MFSD3 Major facilitator superfamily domain-containing protein 3 in Homo sapiens

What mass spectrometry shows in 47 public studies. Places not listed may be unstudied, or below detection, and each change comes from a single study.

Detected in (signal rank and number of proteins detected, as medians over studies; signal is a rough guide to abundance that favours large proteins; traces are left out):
jejunal enteroids; no. 2500 of 6700 (1 study)
jejunal enterocytes; no. 3100 of 6200 (1 study)
T47D cells; no. 3100 of 5900 (1 study)
Merkel cell carcinoma xenograft tumor (Homo sapiens with Mus musculus); no. 4200 of 11000 (1 study)
OVSAHO cells; no. 3100 of 5000 (1 study)
PC-3 cells; no. 4100 of 7900 (2 studies, 3800 to 4300)
induced pluripotent stem cells; no. 4100 of 7800 (3 studies, 3800 to 6200)
NCI-H2030 cells; no. 3700 of 6200 (1 study)
A549 cells; no. 4300 of 7900 (5 studies, 2500 to 5500)
HEK293T cells; no. 4200 of 7800 (3 studies, 4200 to 5100)
hepatocytes; no. 3500 of 5100 (1 study)
HEK293 cells; no. 4100 of 6900 (5 studies, 4100 to 5800)
jejunal mucosa; no. 4000 of 6400 (1 study)
NCI-H660 cells; no. 4800 of 9500 (1 study)
HEK293 Flp-In cells; no. 4600 of 8400 (1 study)
PSN1 cells; no. 4900 of 8900 (1 study)
LNCaP cells; no. 4700 of 7800 (2 studies, 4200 to 5200)
MV4-11 cells; no. 5200 of 8100 (2 studies, 4400 to 5900)
SH-SY5Y cells; no. 5100 of 7500 (1 study)
CD4+ T cells; no. 5400 of 7700 (1 study)
SU.86.86 cells; no. 5400 of 7900 (1 study)
iPSC-derived dopaminergic neurons; no. 5800 of 8800 (1 study)
iPSC-derived macrophages; no. 6100 of 9100 (1 study)
iPSC-derived cardiomyocytes; no. 7400 of 11000 (1 study)

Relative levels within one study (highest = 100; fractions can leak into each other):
fractions of neural stem cells: nucleus 100, whole 52, cytosol 36

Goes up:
human 22Rv1 prostate cancer cells vs human RWPE-1 benign prostate epithelial cells; 22Rv1 prostate cancer cells vs benign RWPE-1 cells, both in MEM: 1.9x (n=3)
human A549 lung carcinoma cells; cisplatin vs dimethylformamide vehicle: 1.6x (n=5)
human HEK293T cells; DMAC1 knockout vs wild type: 1.7x (n=3)
human HT29 colorectal cancer cells; PHD2 and GSTP1 double knockout vs control: 1.8x (n=3)
NP-40-insoluble fraction of human IMR90 lung fibroblasts; replicative senescent vs proliferative: 2.1x (n=4)
NP-40-insoluble fraction of human IMR90 lung fibroblasts; replicative senescent vs proliferative, both ATP-supplemented: 1.7x (n=4)
proliferative early-passage human IMR90 lung fibroblasts; Inflachromene (5 days) vs untreated: 2.3x (n=3)
human IMR90 lung fibroblasts; replicative senescence vs proliferative: 1.8x (n=4)
human IMR90 lung fibroblasts; replicative senescence vs proliferative, both treated with 8 uM Bortezomib for 4 h: 1.9x (n=4)
human induced pluripotent stem cells 201B7 vs human dermal fibroblasts HDF1388 in culture; iPSC 201B7 vs parental dermal fibroblasts: quantified only in iPSC (n=3)
human Ff-I01 iPSCs differentiated into hepatocyte-like cells in 2D culture; day 9 of differentiation vs day 0 iPSCs: 1.5x (n=3)
human Ff-I01 iPSCs differentiated into hepatocyte-like cells in 2D culture; day 11 of differentiation vs day 0 iPSCs: 2.2x (n=3)
human Ff-I01 iPSCs differentiated into hepatocyte-like cells in 2D culture; day 13 of differentiation vs day 0 iPSCs: 2.7x (n=3)
human Ff-I01 iPSCs differentiated into hepatocyte-like cells in 2D culture; day 17 of differentiation vs day 0 iPSCs: 4.5x (n=2)
human Ff-I01 iPSCs differentiated into hepatocyte-like cells in 2D culture; day 21 of differentiation vs day 0 iPSCs: 4.4x (n=3)
human LNCaP cells; compound T (48 h) vs DMSO: 1.7x (n=3)
human PC3 prostate cancer cells vs human RWPE-1 benign prostate epithelial cells; PC3 prostate cancer cells vs benign RWPE-1 cells, both in MEM: 3x (n=3)
human ReNcell neural stem cells differentiated into neurons; day 8 vs day 0 of neuronal induction, 2D culture: 2.3x (n=2)
human ReNcell neural stem cells differentiated into neurons; day 18 vs day 0 of neuronal induction, 2D culture: 2.5x (n=2)
human ReNcell neural stem cells differentiated into neurons; day 18 vs day 0 of neuronal induction, 3D culture: 2.1x (n=2)
in vitro differentiated human SGBS adipocytes; rosiglitazone vs DMSO (8 days): 1.6x (n=3)
in vitro differentiated human SGBS adipocytes; 10 µM TBBPS vs DMSO (8 days): 1.5x (n=4)
in vitro differentiated human SGBS adipocytes; 10 µM TCBPS vs DMSO (8 days): 1.8x (n=4)
human SH-SY5Y neuroblastoma cells; retinoic acid in 10% FBS for 6 days vs undifferentiated: quantified only in high RA d6 (n=3)
human naive pluripotent stem cells differentiated in 2D culture toward trophectoderm; 2% DMSO vs N2B27 medium without DMSO: 1.7x

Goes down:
human HEK293T cells; MLN4924 (2 µM, 24 h) vs DMSO: 1.8x (n=3)
human HEK293T cells; chronic heat stress 39 °C for 1 day vs 37 °C, wild type: 3.6x (n=3)
human HEK293T cells; chronic heat stress 39 °C for 4 days vs 37 °C, Hsp90α knockout: 1.6x (n=3)
H9 human embryonic stem cells differentiating into induced neurons by NGN2 induction; day 2 vs day 0 of neuronal differentiation: 1.3x (n=2)
H9 human embryonic stem cells differentiating into induced neurons by NGN2 induction; day 4 vs day 0 of neuronal differentiation: 2.3x (n=2)
H9 human embryonic stem cells differentiating into induced neurons by NGN2 induction; day 6 vs day 0 of neuronal differentiation: 3.2x (n=2)
H9 human embryonic stem cells differentiating into induced neurons by NGN2 induction; day 8 vs day 0 of neuronal differentiation: 3.2x (n=2); this study has 2 more such comparisons
human iPSC-derived endothelial cells vs human induced pluripotent stem cells; iPSC-derived endothelial cells (day 21) vs undifferentiated iPSCs: 3x (n=3)
human LNCaP prostate cancer cells vs human RWPE-1 benign prostate epithelial cells; LNCaP prostate cancer cells vs benign RWPE-1 cells, both in MEM: 1.8x (n=3)
human LNCaP cells grown in charcoal-stripped serum medium; 10 nM R1881 vs ethanol vehicle: 1.5x (n=3)
in vitro differentiated human SGBS adipocytes; 10 µM TBBPA vs DMSO (8 days): 2x (n=4)

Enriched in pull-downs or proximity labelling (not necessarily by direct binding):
anti-FLAG pull-downs from human HaCaT keratinocytes expressing FLAG-tagged dengue virus envelope protein; wild-type envelope pull-down vs control pull-down: 4.8x (n=3)
anti-FLAG pull-downs from human HaCaT keratinocytes expressing FLAG-tagged dengue virus envelope protein; E273T envelope pull-down vs control pull-down: 7x (n=3)
anti-FLAG pull-downs from human Huh7 cells expressing FLAG-tagged dengue virus envelope protein; wild-type envelope pull-down vs control pull-down: quantified only in Huh7 WT E (n=3)
streptavidin pull-downs from human cells with doxycycline-induced NRAS Q61R expression after 14 days of senescence induction; 673A-Ald probe pull-down vs DMSO no-probe control: quantified only in 673A-Ald probe (n=4)

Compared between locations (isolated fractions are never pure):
Homo sapiens; HUVECs vs iPSCs: 4.5x lower (n=3)
human neural stem cells; nucleus vs whole cell input: 1.9x higher (n=4)
human neural stem cells; nucleus vs cytosol: 2.8x higher (n=4)